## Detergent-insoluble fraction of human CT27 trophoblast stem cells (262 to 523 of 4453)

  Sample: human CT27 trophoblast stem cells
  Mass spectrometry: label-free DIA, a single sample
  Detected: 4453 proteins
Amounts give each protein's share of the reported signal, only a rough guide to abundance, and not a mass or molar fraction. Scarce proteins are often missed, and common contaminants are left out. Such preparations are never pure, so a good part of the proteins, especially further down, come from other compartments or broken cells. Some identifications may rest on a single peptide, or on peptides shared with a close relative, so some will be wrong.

| gene name | description | amount (%) | known location |
| --- | --- | --- | --- |
| PPIG | Peptidyl-prolyl cis-trans isomerase G | 0.049 | nucleus |
| RAN | GTP-binding nuclear protein Ran | 0.049 | nucleus and cytoplasm |
| DHX15 | ATP-dependent RNA helicase DHX15 | 0.049 | nucleus and nucleolus |
| EZR | Ezrin | 0.049 | apical cell membrane and cell projection |
| EWSR1 | RNA-binding protein EWS | 0.049 | nucleus and cytoplasm |
| SF3A3 | Splicing factor 3A subunit 3 | 0.049 | nucleus |
| TUBB2A | Tubulin beta-2A chain | 0.048 | cytoplasm and cytoskeleton |
| TJP2 | Tight junction protein 2 | 0.048 | cell junction and adherens junction |
| RPL9 | Large ribosomal subunit protein uL6 | 0.048 | cytoplasm |
| PPL | Periplakin | 0.048 | cell junction and desmosome |
| LIN28A | Protein lin-28 homolog A | 0.048 | cytoplasm and rough endoplasmic reticulum |
| RPL15 | Large ribosomal subunit protein eL15 | 0.048 | cytoplasm |
| XRCC6 | X-ray repair cross-complementing protein 6 | 0.048 | nucleus and chromosome |
| MYO1D | Unconventional myosin-Id | 0.048 | cytoplasm and perikaryon |
| RPS28 | Small ribosomal subunit protein eS28 | 0.047 | cytoplasm and cytosol |
| CLDN6 | Claudin-6 | 0.047 | cell junction and tight junction |
| HADHA | Trifunctional enzyme subunit alpha, mitochondrial | 0.047 | mitochondrion |
| SLC2A3 | Solute carrier family 2, facilitated glucose transporter member 3 | 0.047 | cell membrane and perikaryon |
| DCAF13 | DDB1- and CUL4-associated factor 13 | 0.047 | nucleus and nucleolus |
| SNRPD2 | Small nuclear ribonucleoprotein Sm D2 | 0.046 | cytoplasm and cytosol |
| WDR81 | WD repeat-containing protein 81 | 0.046 | early endosome membrane and late endosome membrane |
| RAB1A | Ras-related protein Rab-1A | 0.046 | Golgi and endoplasmic reticulum |
| LAD1 | Ladinin-1 | 0.046 | secreted and extracellular space |
| DDX3X | ATP-dependent RNA helicase DDX3X | 0.045 | cell membrane and nucleus |
| EBNA1BP2 | Probable rRNA-processing protein EBP2 | 0.045 | nucleus and nucleolus |
| LGALS3 | Galectin-3 | 0.045 | cytoplasm and nucleus |
| SUPT16H | FACT complex subunit SPT16 | 0.045 | nucleus and chromosome |
| RPS18 | Small ribosomal subunit protein uS13 | 0.045 | cytoplasm |
| NOL7 | U3 small nucleolar RNA-associated protein NOL7 | 0.044 | nucleus and nucleolus |
| SERPINH1 | Serpin H1 | 0.044 | endoplasmic reticulum |
| C1QBP | Complement component 1 Q subcomponent-binding protein, mitochondrial | 0.044 | mitochondrion and nucleus |
| WDR46 | WD repeat-containing protein 46 | 0.044 | nucleus and nucleolus |
| SF1 | Splicing factor 1 | 0.043 | nucleus |
| GTPBP4 | GTP-binding protein 4 | 0.043 | nucleus and nucleolus |
| LAS1L | Ribosomal biogenesis protein LAS1L | 0.043 | nucleus and nucleolus |
| SLC3A2 | Amino acid transporter heavy chain SLC3A2 | 0.043 | apical cell membrane and cell membrane |
| SLTM | SAFB-like transcription modulator | 0.043 | nucleus |
| RPL8 | Large ribosomal subunit protein uL2 | 0.043 | cytoplasm |
| PABPC4 | Polyadenylate-binding protein 4 | 0.043 | cytoplasm |
| EFHD1 | EF-hand domain-containing protein D1 | 0.042 | mitochondrion |
| CTNNA2 | Catenin alpha-2 | 0.042 | cell membrane and cytoplasm |
| ABCG2 | Broad substrate specificity ATP-binding cassette transporter ABCG2 | 0.042 | cell membrane and apical cell membrane |
| H2AC21 | Histone H2A type 2-B | 0.042 | nucleus and chromosome |
| HSP90B1 | Endoplasmin | 0.041 | endoplasmic reticulum and sarcoplasmic reticulum lumen |
| YBX1 | Y-box-binding protein 1 | 0.041 | cytoplasm and nucleus |
| NUP153 | Nuclear pore complex protein Nup153 | 0.041 | nucleus and nuclear pore complex |
| PELP1 | Proline-, glutamic acid- and leucine-rich protein 1 | 0.041 | nucleus and nucleolus |
| MPHOSPH10 | U3 small nucleolar ribonucleoprotein protein MPP10 | 0.041 | nucleus and nucleolus |
| COX7A2 | Cytochrome c oxidase subunit 7A2, mitochondrial | 0.041 | mitochondrion |
| RPS17 | Small ribosomal subunit protein eS17 | 0.041 | cytoplasm and nucleus |
| RPS9 | Small ribosomal subunit protein uS4 | 0.041 | cytoplasm and nucleus |
| PRDX1 | Peroxiredoxin-1 | 0.041 | cytoplasm and melanosome |
| ATAD3B | ATPase family AAA domain-containing protein 3B | 0.041 | mitochondrion |
| ANXA1 | Annexin A1 | 0.041 | nucleus and cytoplasm |
| LAMA1 | Laminin subunit alpha-1 | 0.04 | secreted and extracellular space |
| PLGRKT | Plasminogen receptor (KT) | 0.04 | cell membrane |
| TUFM | Elongation factor Tu, mitochondrial | 0.04 | mitochondrion |
| FUBP1 | Far upstream element-binding protein 1 | 0.04 | nucleus |
| RPL17 | Large ribosomal subunit protein uL22 | 0.04 | cytoplasm |
| THOC1 | THO complex subunit 1 | 0.04 | nucleus and nucleoplasm |
| SF3B2 | Splicing factor 3B subunit 2 | 0.04 | nucleus |
| CD59 | CD59 glycoprotein | 0.04 | cell membrane and secreted |
| RUVBL2 | RuvB-like 2 | 0.039 | nucleus and nucleoplasm |
| TOMM22 | Mitochondrial import receptor subunit TOM22 homolog | 0.039 | mitochondrion |
| SMARCA5 | SWI/SNF-related matrix-associated actin-dependent regulator of chromatin subfamily A member 5 | 0.039 | nucleus and chromosome |
| CCDC124 | Coiled-coil domain-containing protein 124 | 0.039 | cytoplasm and cytoskeleton |
| ACTR2 | Actin-related protein 2 | 0.038 | cytoplasm and cytoskeleton |
| DDX18 | ATP-dependent RNA helicase DDX18 | 0.038 | nucleus and nucleolus |
| CDC5L | Cell division cycle 5-like protein | 0.038 | nucleus and cytoplasm |
| NOL9 | Polynucleotide 5'-hydroxyl-kinase NOL9 | 0.038 | nucleus and nucleolus |
| MYO6 | Unconventional myosin-VI | 0.038 | Golgi and nucleus |
| NOC3L | Nucleolar complex protein 3 homolog | 0.038 | nucleus and nucleolus |
| SNW1 | SNW domain-containing protein 1 | 0.038 | nucleus |
| CAPZA2 | F-actin-capping protein subunit alpha-2 | 0.038 |  |
| MDC1 | Mediator of DNA damage checkpoint protein 1 | 0.037 | nucleus and chromosome |
| SHMT2 | Serine hydroxymethyltransferase, mitochondrial | 0.037 | mitochondrion and cytoplasm |
| SMARCC1 | SWI/SNF complex subunit SMARCC1 | 0.037 | nucleus and cytoplasm |
| RBM39 | RNA-binding protein 39 | 0.037 | nucleus |
| CDC42 | Cell division control protein 42 homolog | 0.037 | cell membrane and cytoplasm |
| LEMD2 | LEM domain-containing protein 2 | 0.037 | nucleus and cytoplasm |
| RPL34 | Large ribosomal subunit protein eL34 | 0.037 | cytoplasm and cytosol |
| NDUFV2 | NADH dehydrogenase [ubiquinone] flavoprotein 2, mitochondrial | 0.037 | mitochondrion |
| SMU1 | WD40 repeat-containing protein SMU1 | 0.037 | cytoplasm and nucleus |
| LUC7L2 | Putative RNA-binding protein Luc7-like 2 | 0.036 | nucleus and nucleoplasm |
| RPS11 | Small ribosomal subunit protein uS17 | 0.036 | cytoplasm and nucleus |
| NDUFB11 | NADH dehydrogenase [ubiquinone] 1 beta subcomplex subunit 11, mitochondrial | 0.036 | mitochondrion |
| HSPA6 | Heat shock 70 kDa protein 6 | 0.036 |  |
| BSG | Basigin | 0.036 | melanosome and cell membrane |
| CTSB | Cathepsin B | 0.036 | lysosome and melanosome |
| RPS16 | Small ribosomal subunit protein uS9 | 0.036 | cytoplasm and nucleus |
| ITGA6 | Integrin alpha-6 | 0.036 | cell membrane |
| PKM | Pyruvate kinase PKM | 0.036 | cytoplasm and nucleus |
| SSRP1 | FACT complex subunit SSRP1 | 0.036 | nucleus and nucleolus |
| ERH | Enhancer of rudimentary homolog | 0.035 | nucleus |
| BAIAP2 | BAR/IMD domain-containing adapter protein 2 | 0.035 | cytoplasm and membrane |
| SLC25A3 | Solute carrier family 25 member 3 | 0.035 | mitochondrion |
| CCDC86 | Coiled-coil domain-containing protein 86 | 0.035 | nucleus and chromosome |
| TRIM28 | Transcription intermediary factor 1-beta | 0.035 | nucleus |
| ACTR3 | Actin-related protein 3 | 0.035 | cytoplasm and cytoskeleton |
| CLTB | Clathrin light chain B | 0.034 | cytoplasmic vesicle membrane and membrane |
| RPS27 | Small ribosomal subunit protein eS27 | 0.034 | cytoplasm and nucleus |
| AP2B1 | AP-2 complex subunit beta | 0.034 | cell membrane and membrane |
| MYO1C | Unconventional myosin-Ic | 0.034 | cytoplasm and nucleus |
| HSPA1A/HSPA1B | Heat shock 70 kDa protein 1A | 0.034 | cytoplasm and nucleus |
| SNRPC | U1 small nuclear ribonucleoprotein C | 0.034 | nucleus |
| DDX23 | Probable ATP-dependent RNA helicase DDX23 | 0.034 | nucleus and chromosome |
| RPL3 | Large ribosomal subunit protein uL3 | 0.034 | nucleus and nucleolus |
| SON | Protein SON | 0.034 | nucleus |
| NUP155 | Nuclear pore complex protein Nup155 | 0.034 | nucleus and nuclear pore complex |
| CTNND1 | Catenin delta-1 | 0.034 | cell junction and adherens junction |
| PFN1 | Profilin-1 | 0.033 | cytoplasm and cytoskeleton |
| RPL11 | Large ribosomal subunit protein uL5 | 0.033 | nucleus and nucleolus |
| HEATR1 | HEAT repeat-containing protein 1 | 0.033 | nucleus and nucleolus |
| GRSF1 | G-rich sequence factor 1 | 0.033 | mitochondrion and cytoplasm |
| RPL31 | Large ribosomal subunit protein eL31 | 0.033 | cytoplasm |
| EIF2S1 | Eukaryotic translation initiation factor 2 subunit 1 | 0.033 | cytoplasm and stress granule |
| NAT10 | RNA cytidine acetyltransferase | 0.033 | nucleus and nucleolus |
| DNMT3B | DNA (cytosine-5)-methyltransferase 3B | 0.033 | nucleus |
| API5 | Apoptosis inhibitor 5 | 0.033 | nucleus and cytoplasm |
| TFRC | Transferrin receptor protein 1 | 0.033 | cell membrane and melanosome |
| RPS25 | Small ribosomal subunit protein eS25 | 0.033 | cytoplasm |
| SF3B1 | Splicing factor 3B subunit 1 | 0.033 | nucleus |
| NDUFB1 | NADH dehydrogenase [ubiquinone] 1 beta subcomplex subunit 1 | 0.032 | mitochondrion |
| CNBP | CCHC-type zinc finger nucleic acid binding protein | 0.032 | nucleus and cytoplasm |
| HSPA2 | Heat shock-related 70 kDa protein 2 | 0.032 | cytoplasm and cytoskeleton |
| MIF | Macrophage migration inhibitory factor | 0.032 | secreted and cytoplasm |
| SQSTM1 | Sequestosome-1 | 0.032 | cytoplasmic vesicle and autophagosome |
| UTP14A | U3 small nucleolar RNA-associated protein 14 homolog A | 0.032 | nucleus and nucleolus |
| DDX47 | Probable ATP-dependent RNA helicase DDX47 | 0.032 | nucleus and nucleolus |
| GPC1 | Glypican-1 | 0.032 | cell membrane and endosome |
| UQCRC1 | Cytochrome b-c1 complex subunit 1, mitochondrial | 0.032 | mitochondrion |
| HSD17B4 | Peroxisomal multifunctional enzyme type 2 | 0.031 | peroxisome |
| MAX | Protein max | 0.031 | nucleus and cell projection |
| AP2A1 | AP-2 complex subunit alpha-1 | 0.031 | cell membrane and membrane |
| NDUFS3 | NADH dehydrogenase [ubiquinone] iron-sulfur protein 3, mitochondrial | 0.031 | mitochondrion |
| PGAM1 | Phosphoglycerate mutase 1 | 0.031 |  |
| EMD | Emerin | 0.031 | nucleus |
| RPS7 | Small ribosomal subunit protein eS7 | 0.031 | cytoplasm and cytoskeleton |
| CS | Citrate synthase, mitochondrial | 0.031 | mitochondrion |
| PLEKHA6 | Pleckstrin homology domain-containing family A member 6 | 0.031 |  |
| PRPF38A | Pre-mRNA-splicing factor 38A | 0.031 | nucleus |
| HNRNPA3 | Heterogeneous nuclear ribonucleoprotein A3 | 0.031 | nucleus |
| PML | Protein PML | 0.031 | nucleus and nucleoplasm |
| PRPF6 | Pre-mRNA-processing factor 6 | 0.031 | nucleus and nucleoplasm |
| WDR18 | WD repeat-containing protein 18 | 0.031 | nucleus and nucleolus |
| CPSF6 | Cleavage and polyadenylation specificity factor subunit 6 | 0.03 | nucleus and nucleoplasm |
| CALU | Calumenin | 0.03 | endoplasmic reticulum and Golgi |
| MYO1B | Unconventional myosin-Ib | 0.03 |  |
| S100A10 | Protein S100-A10 | 0.03 |  |
| RRP1 | Ribosomal RNA processing protein 1 homolog A | 0.03 | nucleus and nucleolus |
| DNAJA3 | DnaJ homolog subfamily A member 3, mitochondrial | 0.03 | mitochondrion and cytoplasm |
| HSP90AB1 | Heat shock protein HSP 90-beta | 0.03 | cytoplasm and melanosome |
| MYL1 | Myosin light chain 1/3, skeletal muscle isoform | 0.03 |  |
| WDR74 | WD repeat-containing protein 74 | 0.03 | nucleus and nucleolus |
| RPL36 | Large ribosomal subunit protein eL36 | 0.03 | cytoplasm and cytosol |
| TIMM13 | Mitochondrial import inner membrane translocase subunit Tim13 | 0.03 | mitochondrion |
| ARID3A | AT-rich interactive domain-containing protein 3A | 0.029 | nucleus and cytoplasm |
| CRYBG1 | Beta/gamma crystallin domain-containing protein 1 | 0.029 |  |
| TMEM109 | Voltage-gated monoatomic cation channel TMEM109 | 0.029 | nucleus and endoplasmic reticulum |
| RAB7A | Ras-related protein Rab-7a | 0.029 | cytoplasmic vesicle and phagosome membrane |
| VAPA | Vesicle-associated membrane protein-associated protein A | 0.029 | endoplasmic reticulum and cell membrane |
| RAD21 | Double-strand-break repair protein rad21 homolog | 0.029 | nucleus and chromosome |
| PGRMC1 | Membrane-associated progesterone receptor component 1 | 0.029 | microsome membrane and smooth endoplasmic reticulum membrane |
| RPS20 | Small ribosomal subunit protein uS10 | 0.029 | cytoplasm |
| RPN1 | Dolichyl-diphosphooligosaccharide--protein glycosyltransferase subunit 1 | 0.029 | endoplasmic reticulum and melanosome |
| RTCB | RNA-splicing ligase RtcB homolog | 0.029 | nucleus and cytoplasm |
| IQGAP1 | Ras GTPase-activating-like protein IQGAP1 | 0.029 | cell membrane and nucleus |
| PDCD11 | Protein RRP5 homolog | 0.029 | nucleus and nucleolus |
| NDUFA2 | NADH dehydrogenase [ubiquinone] 1 alpha subcomplex subunit 2 | 0.029 | mitochondrion |
| SMARCA4 | SWI/SNF-related matrix-associated actin-dependent regulator of chromatin subfamily A member 4 | 0.029 | nucleus |
| NDUFB8 | NADH dehydrogenase [ubiquinone] 1 beta subcomplex subunit 8, mitochondrial | 0.029 | mitochondrion |
| ILF2 | Interleukin enhancer-binding factor 2 | 0.029 | nucleus and nucleolus |
| MGST3 | Glutathione S-transferase 3, mitochondrial | 0.029 | mitochondrion |
| SRRT | Serrate RNA effector molecule homolog | 0.029 | nucleus and nucleoplasm |
| EDF1 | Endothelial differentiation-related factor 1 | 0.028 | cytoplasm and nucleus |
| PRKDC | DNA-dependent protein kinase catalytic subunit | 0.028 | nucleus and nucleolus |
| UQCRC2 | Cytochrome b-c1 complex subunit 2, mitochondrial | 0.028 | mitochondrion |
| LLPH | Protein LLP homolog | 0.028 | nucleus and nucleolus |
| CHCHD3 | MICOS complex subunit MIC19 | 0.028 | mitochondrion and cytoplasm |
| ENO1 | Alpha-enolase | 0.028 | cytoplasm and cell membrane |
| MTREX | Exosome RNA helicase MTR4 | 0.028 | nucleus and nucleoplasm |
| PES1 | Pescadillo homolog | 0.028 | nucleus and nucleolus |
| COX6C | Cytochrome c oxidase subunit 6C | 0.028 | mitochondrion |
| MPRIP | Myosin phosphatase Rho-interacting protein | 0.028 | cytoplasm and cytoskeleton |
| DNAJB6 | DnaJ homolog subfamily B member 6 | 0.028 | cytoplasm and perinuclear region |
| KPNB1 | Importin subunit beta-1 | 0.028 | cytoplasm and nucleus |
| CALR | Calreticulin | 0.028 | endoplasmic reticulum and cytoplasm |
| CTTN | Src substrate cortactin | 0.028 | cytoplasm and cytoskeleton |
| EIF6 | Eukaryotic translation initiation factor 6 | 0.028 | cytoplasm and nucleus |
| SRP14 | Signal recognition particle 14 kDa protein | 0.028 | cytoplasm |
| RPF2 | Ribosome production factor 2 homolog | 0.028 | nucleus and nucleolus |
| OCIAD1 | OCIA domain-containing protein 1 | 0.028 | endosome |
| INF2 | Inverted formin-2 | 0.027 | cytoplasm and perinuclear region |
| UTP3 | Something about silencing protein 10 | 0.027 | nucleus and nucleolus |
| RCN2 | Reticulocalbin-2 | 0.027 | endoplasmic reticulum |
| GSN | Gelsolin | 0.027 | cytoplasm and cytoskeleton |
| TARDBP | TAR DNA-binding protein 43 | 0.027 | nucleus and cytoplasm |
| LRP2 | Low-density lipoprotein receptor-related protein 2 | 0.027 | apical cell membrane and endosome lumen |
| DDX46 | Probable ATP-dependent RNA helicase DDX46 | 0.027 | nucleus and cajal body |
| DSC2 | Desmocollin-2 | 0.027 | cell membrane and cell junction |
| RPS10 | Small ribosomal subunit protein eS10 | 0.027 | cytoplasm and nucleus |
| PRKCSH | Glucosidase 2 subunit beta | 0.027 | endoplasmic reticulum |
| AHCTF1 | Protein ELYS | 0.027 | cytoplasm and nucleus |
| VAPB | Vesicle-associated membrane protein-associated protein B/C | 0.027 | endoplasmic reticulum |
| YTHDC1 | YTH domain-containing protein 1 | 0.027 | nucleus |
| SF3B6 | Splicing factor 3B subunit 6 | 0.026 | nucleus |
| HNRNPH2 | Heterogeneous nuclear ribonucleoprotein H2 | 0.026 | nucleus and nucleoplasm |
| BAZ1B | Tyrosine-protein kinase BAZ1B | 0.026 | nucleus |
| CETN2 | Centrin-2 | 0.026 | cytoplasm and cytoskeleton |
| DDX10 | Probable ATP-dependent RNA helicase DDX10 | 0.026 | cytoplasm and nucleus |
| INA | Alpha-internexin | 0.026 |  |
| AATF | Protein AATF | 0.026 | nucleus and nucleolus |
| SRSF5 | Serine/arginine-rich splicing factor 5 | 0.026 | nucleus |
| L1TD1 | LINE-1 type transposase domain-containing protein 1 | 0.026 |  |
| RHOC | Rho-related GTP-binding protein RhoC | 0.026 | cell membrane and cleavage furrow |
| RPL14 | Large ribosomal subunit protein eL14 | 0.026 | cytoplasm |
| EIF4A1 | Eukaryotic initiation factor 4A-I | 0.026 | cytoplasm and perinuclear region |
| LYAR | Cell growth-regulating nucleolar protein | 0.025 | nucleus and nucleolus |
| IK | Protein Red | 0.025 | nucleus and nucleoplasm |
| RCN1 | Reticulocalbin-1 | 0.025 | endoplasmic reticulum |
| TOMM40 | Mitochondrial import receptor subunit TOM40 homolog | 0.025 | mitochondrion |
| LIN28B | Protein lin-28 homolog B | 0.025 | nucleus and nucleolus |
| UQCRB | Cytochrome b-c1 complex subunit 7 | 0.025 | mitochondrion |
| SRRM2 | Serine/arginine repetitive matrix protein 2 | 0.025 | nucleus |
| PQBP1 | Polyglutamine-binding protein 1 | 0.025 | nucleus and cytoplasmic granule |
| ACTL6A | Actin-like protein 6A | 0.025 | nucleus |
| MRTO4 | mRNA turnover protein 4 homolog | 0.025 | nucleus and nucleolus |
| IGF2BP3 | Insulin-like growth factor 2 mRNA-binding protein 3 | 0.025 | nucleus and cytoplasm |
| SP3 | Transcription factor Sp3 | 0.025 | nucleus and pml body |
| CPSF7 | Cleavage and polyadenylation specificity factor subunit 7 | 0.025 | nucleus and cytoplasm |
| NOC4L | Nucleolar complex protein 4 homolog | 0.025 | nucleus and nucleolus |
| CCAR2 | Cell cycle and apoptosis regulator protein 2 | 0.025 | nucleus and cytoplasm |
| SND1 | Staphylococcal nuclease domain-containing protein 1 | 0.025 | cytoplasm and nucleus |
| PSAP | Prosaposin | 0.025 | lysosome and secreted |
| LRPPRC | Leucine-rich PPR motif-containing protein, mitochondrial | 0.025 | mitochondrion and nucleus |
| POLR1G | DNA-directed RNA polymerase I subunit RPA34 | 0.025 | nucleus and nucleolus |
| NCOA5 | Nuclear receptor coactivator 5 | 0.024 | nucleus |
| NUP98 | Nuclear pore complex protein Nup98-Nup96 | 0.024 | nucleus and nuclear pore complex |
| WDR43 | WD repeat-containing protein 43 | 0.024 | nucleus and nucleolus |
| RAC1 | Ras-related C3 botulinum toxin substrate 1 | 0.024 | cell membrane and melanosome |
| EIF4H | Eukaryotic translation initiation factor 4H | 0.024 | cytoplasm and perinuclear region |
| RPS12 | Small ribosomal subunit protein eS12 | 0.024 | cytoplasm and nucleus |
| PDIA4 | Protein disulfide-isomerase A4 | 0.024 | endoplasmic reticulum and melanosome |
| MLF2 | Myeloid leukemia factor 2 | 0.024 | cytoplasm and nucleus |
| INCENP | Inner centromere protein | 0.024 | nucleus and chromosome |
| DPY30 | Protein dpy-30 homolog | 0.024 | nucleus and Golgi |
| UHRF1 | E3 ubiquitin-protein ligase UHRF1 | 0.024 | nucleus |
| MYADM | Myeloid-associated differentiation marker | 0.024 | membrane |
| RPL35 | Large ribosomal subunit protein uL29 | 0.023 | cytoplasm |
| KRR1 | KRR1 small subunit processome component homolog | 0.023 | nucleus and nucleolus |
| GATA2 | Endothelial transcription factor GATA-2 | 0.023 | nucleus |
| RBM22 | Pre-mRNA-splicing factor RBM22 | 0.023 | nucleus and cytoplasm |
| NCBP3 | Nuclear cap-binding protein subunit 3 | 0.023 | nucleus and cytoplasm |
| UQCRFS1 | Cytochrome b-c1 complex subunit Rieske, mitochondrial | 0.023 | mitochondrion |
| JUND | Transcription factor JunD | 0.023 | nucleus |
| FLOT2 | Flotillin-2 | 0.023 | cell membrane and membrane |
| PRPF40A | Pre-mRNA-processing factor 40 homolog A | 0.023 | nucleus |
| SLC2A1 | Solute carrier family 2, facilitated glucose transporter member 1 | 0.023 | cell membrane and melanosome |
| MYL9 | Myosin regulatory light polypeptide 9 | 0.023 | cytoplasm and cytoskeleton |
| SFXN1 | Sideroflexin-1 | 0.023 | mitochondrion |
| USP39 | Ubiquitin carboxyl-terminal hydrolase 39 | 0.023 | nucleus |
| TCOF1 | Treacle protein | 0.023 | nucleus and nucleolus |